Title: Proteins co-purifying with FLAG-tagged PDCD11 (RRP5) from human HEK293T cells

PDCD11, the human homolog of yeast Rrp5, is a large RNA-binding protein that acts in early processing of pre-ribosomal RNA in the nucleolus. A 3xFLAG-tagged PDCD11 was expressed transiently in HEK293T cells that had received a non-targeting control siRNA. It was purified on anti-FLAG beads and compared with purifications from cells carrying the empty FLAG vector.

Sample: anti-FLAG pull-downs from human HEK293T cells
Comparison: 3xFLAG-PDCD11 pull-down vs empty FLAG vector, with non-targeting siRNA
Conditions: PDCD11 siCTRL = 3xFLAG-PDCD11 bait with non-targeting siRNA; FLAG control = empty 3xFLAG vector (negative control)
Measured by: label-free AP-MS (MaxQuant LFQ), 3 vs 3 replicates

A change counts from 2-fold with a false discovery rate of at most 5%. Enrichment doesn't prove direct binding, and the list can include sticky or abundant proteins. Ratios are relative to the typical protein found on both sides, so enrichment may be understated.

Of 297 proteins compared, 90 were enriched.

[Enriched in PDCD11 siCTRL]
gene name	name	fold change	replicates agreeing
PDCD11	Protein RRP5 homolog	10000x	3/3
RPL7	Large ribosomal subunit protein uL30	170x	3/3
RPL4	Large ribosomal subunit protein uL4	170x	3/3
RPL6	Large ribosomal subunit protein eL6	170x	3/3
RPL13	Large ribosomal subunit protein eL13	160x	3/3
RPL8	Large ribosomal subunit protein uL2	120x	3/3
RPS9	Small ribosomal subunit protein uS4	96x	3/3
RPL15	Large ribosomal subunit protein eL15	78x	3/3
RPL14	Large ribosomal subunit protein eL14	56x	3/3
RPS24	Small ribosomal subunit protein eS24	45x	3/3
RPL36	Large ribosomal subunit protein eL36	44x	3/3
RPS26/RPS26P11	Small ribosomal subunit protein eS26	43x	3/3
RPS6	Small ribosomal subunit protein eS6	39x	3/3
RPL7A	Large ribosomal subunit protein eL8	38x	3/3
RPS8	Small ribosomal subunit protein eS8	34x	3/3
RPL23A	Large ribosomal subunit protein uL23	32x	3/3
RPL3	Large ribosomal subunit protein uL3	30x	3/3
RPS2	Small ribosomal subunit protein uS5	30x	3/3
HNRNPM	Heterogeneous nuclear ribonucleoprotein M	21x	3/3
H3C15/H3-4/H3-3A/…	Histone H3.2	20x	3/3
NCL	Nucleolin	18x	3/3
DHX9	ATP-dependent RNA helicase A	17x	3/3
H2BC12/H2BC12L	Histone H2B type 1-K	17x	3/3
FBL	rRNA 2'-O-methyltransferase fibrillarin	16x	3/3
H4C1	Histone H4	15x	3/3
H2AC14/H2AC12/H2AJ/…	Histone H2A type 1-J	15x	3/3
YBX1	Y-box-binding protein 1	14x	3/3
RPL31	Large ribosomal subunit protein eL31	13x	3/3
H1-4	Histone H1.4	13x	3/3
RPLP0	Large ribosomal subunit protein uL10	12x	3/3
RPS3A	Small ribosomal subunit protein eS1	12x	3/3
DDX21	Nucleolar RNA helicase 2	12x	3/3
RPS18	Small ribosomal subunit protein uS13	11x	3/3
RPS4X	Small ribosomal subunit protein eS4, X isoform	11x	3/3
RPS23	Small ribosomal subunit protein uS12	10x	3/3
NPM1	Nucleophosmin	9.9x	3/3
RPLP2	Large ribosomal subunit protein P2	9.3x	3/3
RPS14	Small ribosomal subunit protein uS11	8.7x	3/3
RCN2	Reticulocalbin-2	8.4x	3/3
RPS11	Small ribosomal subunit protein uS17	8.4x	3/3
DHX15	ATP-dependent RNA helicase DHX15	7.8x	3/3
NOP56	Nucleolar protein 56	7.3x	3/3
HNRNPU	Heterogeneous nuclear ribonucleoprotein U	6.7x	3/3
RPL18A	Large ribosomal subunit protein eL20	5.9x	3/3
RSL1D1	Ribosomal L1 domain-containing protein 1	5.7x	3/3
RPS13	Small ribosomal subunit protein uS15	4.9x	3/3
RPS12	Small ribosomal subunit protein eS12	4.7x	3/3
H1-2	Histone H1.2	4.4x	3/3
PRPF19	Pre-mRNA-processing factor 19	4.3x	3/3
ALYREF	THO complex subunit 4	4.1x	3/3
RPS27/RPS27L	Small ribosomal subunit protein eS27	4.1x	3/3
RPL23	Large ribosomal subunit protein uL14	3.5x	3/3
IGF2BP1	Insulin-like growth factor 2 mRNA-binding protein 1	3.2x	3/3
RPS16	Small ribosomal subunit protein uS9	2.9x	3/3
SSB	Lupus La protein	2.9x	3/3
NOP58	Nucleolar protein 58	2.8x	3/3
NAT10	RNA cytidine acetyltransferase	2.8x	3/3
RRBP1	Ribosome-binding protein 1	2.5x	3/3
TRA2B	Transformer-2 protein homolog beta	2.3x	3/3
LYAR	Cell growth-regulating nucleolar protein	2.3x	3/3
DDX47	Probable ATP-dependent RNA helicase DDX47	2.3x	3/3
EMG1	Ribosomal RNA small subunit methyltransferase NEP1	2.2x	3/3
NKAP/NKAPL	NF-kappa-B-activating protein	2x	3/3
RPL11	Large ribosomal subunit protein uL5	2x	3/3

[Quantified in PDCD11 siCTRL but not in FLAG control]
gene	description	replicates detected
RPL13A	Large ribosomal subunit protein uL13	3/3
RPL34	Large ribosomal subunit protein eL34	3/3
RPL26/RPL26L1	Large ribosomal subunit protein uL24	3/3
NOC2L	Nucleolar complex protein 2 homolog	3/3
EBNA1BP2	Probable rRNA-processing protein EBP2	3/3
RPL35A	Large ribosomal subunit protein eL33	3/3
RPL21	Large ribosomal subunit protein eL21	3/3
NOL6	Nucleolar protein 6	3/3
FAU	Ubiquitin-like FUBI-ribosomal protein eS30 fusion protein	3/3
RRS1	Ribosome biogenesis regulatory protein homolog	3/3
H2BC21/H2BC3/H2BC17/…	Histone H2B type 2-E	3/3
RPL36A/RPL36AL	Large ribosomal subunit protein eL42	3/3
CEBPZ	CCAAT/enhancer-binding protein zeta	3/3
BOP1	Ribosome biogenesis protein BOP1	3/3
RPL10	Large ribosomal subunit protein uL16	3/3
RRP9	U3 small nucleolar RNA-interacting protein 2	3/3
WDR12	Ribosome biogenesis protein WDR12	3/3
GTPBP4	GTP-binding protein 4	3/3
NOP16	Nucleolar protein 16	3/3
DDX54	ATP-dependent RNA helicase DDX54	3/3
PPAN	Suppressor of SWI4 1 homolog	3/3
DDX27	Probable ATP-dependent RNA helicase DDX27	3/3
YBX3	Y-box-binding protein 3	3/3
DDX52	Probable ATP-dependent RNA helicase DDX52	3/3
MDK	Midkine	3/3
RPS15	Small ribosomal subunit protein uS19	3/3

Besides the bait, the enriched proteins are mostly ribosomal proteins of both subunits together with nucleolar processing factors such as fibrillarin, nucleolin, nucleophosmin, NOC2L, NOL6, RRS1, EBNA1BP2 and DDX54, which fits PDCD11's place in pre-ribosomal particles. Histones and hnRNPs often co-purify with RNA- and chromatin-binding baits, so their enrichment may partly reflect nucleic-acid bridging.